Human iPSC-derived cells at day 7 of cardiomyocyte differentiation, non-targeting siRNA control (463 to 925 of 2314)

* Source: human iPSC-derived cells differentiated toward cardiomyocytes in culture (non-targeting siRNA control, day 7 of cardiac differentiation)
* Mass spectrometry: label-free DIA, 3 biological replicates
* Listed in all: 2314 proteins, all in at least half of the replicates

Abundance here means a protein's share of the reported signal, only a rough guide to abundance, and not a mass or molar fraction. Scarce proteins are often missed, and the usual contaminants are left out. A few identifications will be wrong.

rank	gene name	abundance (%)	detected in
463	RUVBL2	0.04	3/3
464	PPIL1	0.04	3/3
465	TOP1	0.04	3/3
466	RBM39	0.039	3/3
467	DARS1	0.039	3/3
468	NARS1	0.039	3/3
469	STK26	0.039	3/3
470	EIF2S2	0.039	3/3
471	FKBP3	0.039	3/3
472	RPS12	0.039	3/3
473	MCM7	0.039	3/3
474	PFKP	0.038	3/3
475	SSRP1	0.038	3/3
476	PSPC1	0.038	3/3
477	PSMC1	0.038	3/3
478	CSRP2	0.038	3/3
479	JPT2	0.038	3/3
480	SSBP1	0.038	3/3
481	RBBP7	0.037	3/3
482	ARCN1	0.037	3/3
483	NUDT5	0.037	3/3
484	DHX15	0.037	3/3
485	ATP5PO	0.037	3/3
486	UQCRB	0.037	3/3
487	RARS1	0.037	3/3
488	DDX21	0.036	3/3
489	NSFL1C	0.036	3/3
490	GSN	0.036	3/3
491	ACTL6A	0.036	3/3
492	RPL31	0.036	3/3
493	COL1A1	0.036	3/3
494	HSD17B10	0.036	3/3
495	PLD3	0.036	3/3
496	RBM3	0.036	3/3
497	JPT1	0.036	3/3
498	STRAP	0.035	3/3
499	PTK7	0.035	3/3
500	AKR7A2	0.035	3/3
501	COX5A	0.035	3/3
502	CLDN6	0.035	3/3
503	RCN1	0.035	3/3
504	HSPH1	0.035	3/3
505	NPC2	0.035	3/3
506	CNPY2	0.035	3/3
507	SF1	0.035	3/3
508	EIF3H	0.035	3/3
509	DDX1	0.035	3/3
510	AK2	0.034	3/3
511	RBM14	0.034	3/3
512	ACTR3	0.034	3/3
513	EIF3B	0.034	3/3
514	EIF1AY/EIF1AX	0.034	3/3
515	PFAS	0.034	3/3
516	PPP1CB	0.034	3/3
517	PSMA4	0.033	3/3
518	CNN2	0.033	3/3
519	IGF2BP3	0.033	3/3
520	SEPTIN11	0.033	3/3
521	RALY	0.033	3/3
522	COPB1	0.033	3/3
523	PDHB	0.033	3/3
524	DDOST	0.033	3/3
525	ALDOC	0.033	3/3
526	KCTD12	0.033	3/3
527	SRSF4/SRSF6	0.032	3/3
528	HADHB	0.032	3/3
529	MAPRE1	0.032	3/3
530	NUP93	0.032	3/3
531	SCD	0.032	3/3
532	IGF2BP2	0.032	3/3
533	EZR	0.032	3/3
534	CDK1	0.032	3/3
535	PDHA1	0.032	3/3
536	ATP5MK	0.032	3/3
537	USP5	0.032	3/3
538	RBM8A	0.032	3/3
539	FDPS	0.032	3/3
540	SH3BGRL3	0.032	3/3
541	ADSS2	0.032	3/3
542	IPO5	0.032	3/3
543	ALDH9A1	0.032	3/3
544	PTGES3	0.031	3/3
545	PUF60	0.031	3/3
546	EIF3E	0.031	3/3
547	ACO2	0.031	3/3
548	GOT1	0.031	3/3
549	PSMD13	0.031	3/3
550	TRA2A	0.031	3/3
551	SNRNP200	0.031	3/3
552	SLC16A1	0.031	3/3
553	EML4	0.031	3/3
554	SFXN1	0.031	3/3
555	ECHS1	0.031	3/3
556	P4HA1	0.03	3/3
557	CIAPIN1	0.03	3/3
558	SLC3A2	0.03	3/3
559	TAGLN2	0.03	3/3
560	USP14	0.03	3/3
561	TFRC	0.03	3/3
562	MAP1B	0.03	3/3
563	DDAH2	0.03	3/3
564	CYB5R3	0.03	3/3
565	EIF2S1	0.03	3/3
566	SNRPD2	0.03	3/3
567	GARS1	0.03	3/3
568	ERLIN2	0.03	3/3
569	EDF1	0.03	3/3
570	EIF3F	0.03	3/3
571	SARNP	0.03	3/3
572	PDLIM1	0.03	3/3
573	PSMB4	0.03	3/3
574	COPA	0.03	3/3
575	UBE2I	0.03	3/3
576	CLTA	0.03	3/3
577	PFDN2	0.03	3/3
578	RBM25	0.03	3/3
579	IARS1	0.029	3/3
580	DYNLRB1	0.029	3/3
581	NT5DC2	0.029	3/3
582	G3BP1	0.029	3/3
583	RAB2A	0.029	3/3
584	CBS	0.029	3/3
585	AARS1	0.029	3/3
586	MFGE8	0.029	3/3
587	SAE1	0.029	3/3
588	DRAP1	0.029	3/3
589	NAP1L1	0.029	3/3
590	CRKL	0.029	3/3
591	ARPC5	0.029	3/3
592	FH	0.029	3/3
593	PRPF8	0.029	3/3
594	ANXA3	0.029	3/3
595	PAPSS1	0.029	3/3
596	ACADM	0.029	3/3
597	MAD2L1	0.029	3/3
598	EPRS1	0.029	3/3
599	PSMA5	0.029	3/3
600	CDC37	0.028	3/3
601	SAFB	0.028	3/3
602	PRMT5	0.028	3/3
603	CTNNA1	0.028	3/3
604	DDB1	0.028	3/3
605	IQGAP1	0.028	3/3
606	SEPTIN2	0.028	3/3
607	SCCPDH	0.028	3/3
608	PPP2R2A	0.028	3/3
609	EFTUD2	0.028	3/3
610	SHMT2	0.027	3/3
611	PAFAH1B3	0.027	3/3
612	GMPS	0.027	3/3
613	UBQLN2/UBQLN1	0.027	3/3
614	PGM1	0.027	3/3
615	TBCB	0.027	3/3
616	PRPF19	0.027	3/3
617	RPL30	0.027	3/3
618	ADD1	0.027	3/3
619	PYM1	0.027	3/3
620	SRSF6	0.027	3/3
621	HSPG2	0.027	3/3
622	BOLA2	0.027	3/3
623	EIF3A	0.027	3/3
624	CPVL	0.027	3/3
625	HSPA2	0.027	3/3
626	GNPDA1	0.027	3/3
627	EIF3I	0.027	3/3
628	BAX	0.027	3/3
629	RAC1	0.027	3/3
630	EIF3C	0.026	3/3
631	FHL1	0.026	3/3
632	MRPL12	0.026	3/3
633	SSR4	0.026	3/3
634	CTPS1	0.026	3/3
635	DYNC1I2	0.026	3/3
636	FLNB	0.026	3/3
637	DDX39B	0.026	3/3
638	EIF3D	0.026	3/3
639	AKR1A1	0.026	3/3
640	IMPDH2	0.026	3/3
641	RRM1	0.026	3/3
642	LYPLA1	0.026	3/3
643	TXNDC5	0.026	3/3
644	FDFT1	0.026	3/3
645	IPO7	0.026	3/3
646	PSMB2	0.026	3/3
647	UBE2L3	0.026	3/3
648	SEC61A1	0.026	3/3
649	TFG	0.025	3/3
650	SMARCB1	0.025	3/3
651	BCAP31	0.025	3/3
652	CSDE1	0.025	3/3
653	COPE	0.025	3/3
654	TXNL1	0.025	3/3
655	TCEA1	0.025	3/3
656	BCAT1	0.025	3/3
657	SERPINE2	0.025	3/3
658	ACTR1A	0.025	3/3
659	GPC4	0.025	3/3
660	GLOD4	0.025	3/3
661	HSD17B12	0.025	3/3
662	LMAN2	0.025	3/3
663	IMMT	0.025	3/3
664	XPO1	0.025	3/3
665	QARS1	0.025	3/3
666	ARID3A	0.025	3/3
667	GART	0.025	3/3
668	CCAR2	0.025	3/3
669	PSMD1	0.024	3/3
670	VCAN	0.024	3/3
671	MLEC	0.024	3/3
672	CYRIB	0.024	3/3
673	G6PD	0.024	3/3
674	TNPO1	0.024	3/3
675	MCM4	0.024	3/3
676	BZW2	0.024	3/3
677	FXR1	0.024	3/3
678	PSMC6	0.024	3/3
679	SNRPD1	0.024	3/3
680	GLUD1	0.024	3/3
681	SUGT1	0.024	3/3
682	HDLBP	0.024	3/3
683	SPTBN1	0.024	3/3
684	NID2	0.024	3/3
685	CRIP2	0.024	3/3
686	ARHGAP1	0.024	3/3
687	SLC2A1	0.024	3/3
688	DYNC1LI1	0.024	3/3
689	RAB6A	0.024	3/3
690	LSM8	0.024	3/3
691	ECI1	0.024	3/3
692	TIMM13	0.024	3/3
693	CAPRIN1	0.024	3/3
694	USP7	0.024	3/3
695	UQCRFS1	0.024	3/3
696	NAMPT	0.024	3/3
697	RDX	0.024	3/3
698	PLIN3	0.023	3/3
699	COPZ1	0.023	3/3
700	YARS1	0.023	3/3
701	EIF3G	0.023	3/3
702	PAFAH1B1	0.023	3/3
703	WDR77	0.023	3/3
704	OAT	0.023	3/3
705	SARS1	0.023	3/3
706	NDUFV2	0.023	3/3
707	PABPC4	0.023	3/3
708	DNAJA1	0.023	3/3
709	APMAP	0.023	3/3
710	EIF3K	0.023	3/3
711	SRSF10/SRSF12	0.023	3/3
712	PSMD2	0.023	3/3
713	SLC25A13	0.023	3/3
714	PPA1	0.023	3/3
715	DCTPP1	0.023	3/3
716	SMARCC1	0.023	3/3
717	NOP56	0.023	3/3
718	OTUB1	0.023	3/3
719	GPI	0.023	3/3
720	USP10	0.023	3/3
721	CARHSP1	0.023	3/3
722	MANF	0.023	3/3
723	DLD	0.023	3/3
724	TIAL1	0.023	3/3
725	DECR1	0.022	3/3
726	ATP6V1A	0.022	3/3
727	HADHA	0.022	3/3
728	UBTF	0.022	3/3
729	HADH	0.022	3/3
730	TXNRD1	0.022	3/3
731	PPM1G	0.022	3/3
732	RNPS1	0.022	3/3
733	DDX6	0.022	3/3
734	LARS1	0.022	3/3
735	ITGB1	0.022	3/3
736	CTNND1	0.022	3/3
737	VARS1	0.022	3/3
738	ESD	0.022	3/3
739	HDGFL2	0.022	2/3
740	TOP2A	0.022	3/3
741	ALDH18A1	0.022	3/3
742	PYGB	0.022	3/3
743	RPL21	0.022	3/3
744	RBP1	0.022	3/3
745	SCP2	0.021	3/3
746	PLBD2	0.021	3/3
747	EIF4A2	0.021	3/3
748	SURF4	0.021	3/3
749	ZNF207	0.021	3/3
750	ECH1	0.021	3/3
751	ALYREF	0.021	3/3
752	ARPC2	0.021	3/3
753	SEC31A	0.021	3/3
754	GNL3	0.021	3/3
755	MRPL24	0.021	3/3
756	HEXB	0.021	3/3
757	EIF3J	0.021	3/3
758	CXADR	0.021	3/3
759	KRAS	0.021	3/3
760	TSN	0.021	3/3
761	PSMB5	0.021	3/3
762	TFAM	0.021	3/3
763	GPX1	0.021	3/3
764	ARPC1A	0.021	2/3
765	EIF4G2	0.021	3/3
766	SLC25A1	0.021	3/3
767	ENAH	0.021	3/3
768	SMS	0.021	2/3
769	DLAT	0.021	3/3
770	MRTO4	0.021	3/3
771	ERP44	0.02	3/3
772	SMC3	0.02	3/3
773	H1-0	0.02	3/3
774	CD276	0.02	3/3
775	SPTBN2/SPTBN1	0.02	3/3
776	RBM12	0.02	3/3
777	GDI1	0.02	3/3
778	SMARCA5	0.02	3/3
779	SDCBP	0.02	3/3
780	PPAT	0.02	3/3
781	COPS8	0.02	3/3
782	RRBP1	0.02	3/3
783	RPA1	0.02	3/3
784	PTPA	0.02	3/3
785	VPS35	0.02	3/3
786	PSME3	0.02	3/3
787	EIF5A	0.02	3/3
788	NCBP1	0.02	3/3
789	CTTN	0.02	3/3
790	SNX2	0.019	3/3
791	TXNDC12	0.019	3/3
792	ALDH6A1	0.019	3/3
793	SNRPE	0.019	3/3
794	CAPNS1	0.019	3/3
795	STOML2	0.019	3/3
796	DHCR24	0.019	3/3
797	PLEC	0.019	3/3
798	CSTF2/CSTF2T	0.019	3/3
799	RPA2	0.019	3/3
800	DBI	0.019	2/3
801	DDX46	0.019	3/3
802	PSMD4	0.019	3/3
803	LRRC47	0.019	3/3
804	SF3A2	0.019	3/3
805	AIMP1	0.019	3/3
806	TNNT2	0.019	2/3
807	EIF4G1	0.019	3/3
808	UBE2M	0.019	3/3
809	IPO9	0.019	3/3
810	FUBP3	0.019	3/3
811	PRDX5	0.019	2/3
812	SAR1A	0.019	3/3
813	EIF5	0.019	3/3
814	CDH2	0.019	3/3
815	AKR1B1	0.019	3/3
816	YES1/SRC	0.019	3/3
817	CHMP4B	0.019	3/3
818	PPP1CA	0.019	3/3
819	GNS	0.019	3/3
820	RSL1D1	0.019	3/3
821	ACIN1	0.018	3/3
822	PGRMC1	0.018	3/3
823	ACAA2	0.018	3/3
824	PCMT1	0.018	3/3
825	DDX19A/DDX19B	0.018	3/3
826	CORO1C	0.018	3/3
827	PSMD11	0.018	3/3
828	GPC3	0.018	3/3
829	CTNNB1	0.018	3/3
830	DNAJC8	0.018	3/3
831	FARSB	0.018	3/3
832	AP2A1	0.018	3/3
833	CHCHD3	0.018	3/3
834	NDUFB10	0.018	3/3
835	TPR	0.018	3/3
836	ZRANB2	0.018	3/3
837	CRTAP	0.018	3/3
838	GFPT1	0.018	3/3
839	COL1A2	0.018	3/3
840	CSNK2A1	0.018	3/3
841	UBAP2L	0.018	3/3
842	DLST	0.018	3/3
843	EIF3L	0.018	3/3
844	PGRMC2	0.018	3/3
845	COPG1	0.018	3/3
846	DDX42	0.018	3/3
847	ZNF326	0.018	3/3
848	AP2B1	0.018	3/3
849	TLN1	0.018	3/3
850	FLOT2	0.018	3/3
851	PFDN5	0.018	3/3
852	NIPSNAP1	0.018	3/3
853	RAB5C	0.018	3/3
854	UGGT1	0.017	3/3
855	ZYX	0.017	3/3
856	COL3A1	0.017	3/3
857	PSMD12	0.017	3/3
858	UPF1	0.017	3/3
859	RFC2	0.017	3/3
860	PIN4	0.017	3/3
861	TTC1	0.017	3/3
862	HNRNPUL1	0.017	3/3
863	DNAJB11	0.017	3/3
864	NOMO3/NOMO1/NOMO2	0.017	3/3
865	DIABLO	0.017	3/3
866	HSBP1	0.017	3/3
867	MSH2	0.017	3/3
868	MYL3	0.017	3/3
869	EIF1B/EIF1	0.017	2/3
870	CHLSN	0.017	3/3
871	SMARCA1	0.017	3/3
872	PTGR1	0.017	3/3
873	TPD52L2	0.017	3/3
874	KPNA3/KPNA4	0.017	3/3
875	TOP2B	0.017	3/3
876	PLAA	0.017	3/3
877	ATP6V1B1/ATP6V1B2	0.017	3/3
878	ETFA	0.017	3/3
879	NAP1L4	0.017	3/3
880	TARS1	0.017	3/3
881	TP53I11	0.017	3/3
882	ARL3	0.017	3/3
883	CHD4	0.017	3/3
884	LSM12	0.017	3/3
885	CRYZ	0.017	3/3
886	AMOT	0.017	3/3
887	GET3	0.017	3/3
888	LARP1	0.017	3/3
889	HM13	0.017	3/3
890	RANGAP1	0.017	3/3
891	OGA	0.017	3/3
892	AIFM1	0.017	3/3
893	NSDHL	0.017	3/3
894	PSME1	0.017	3/3
895	PBDC1	0.016	3/3
896	UQCRC1	0.016	3/3
897	BASP1	0.016	3/3
898	SH3GL1	0.016	3/3
899	LMNA	0.016	3/3
900	BTF3L4	0.016	3/3
901	YAP1	0.016	3/3
902	PUDP	0.016	3/3
903	COTL1	0.016	3/3
904	MAP2	0.016	3/3
905	NUP107	0.016	3/3
906	ATAD3B/ATAD3A	0.016	3/3
907	TJP1	0.016	3/3
908	CBX1	0.016	2/3
909	IDH2	0.016	3/3
910	LMAN1	0.016	3/3
911	ALDH16A1	0.016	3/3
912	SLC7A5	0.016	3/3
913	STAT1	0.016	3/3
914	CNN1	0.016	3/3
915	TOMM40	0.016	3/3
916	UNC45B	0.016	3/3
917	PHF6	0.016	3/3
918	MARS1	0.016	3/3
919	NDRG2	0.016	2/3
920	TOMM34	0.016	3/3
921	KARS1	0.016	3/3
922	CAP2	0.016	3/3
923	U2AF2	0.016	3/3
924	FERMT2	0.016	3/3
925	TMX1	0.016	3/3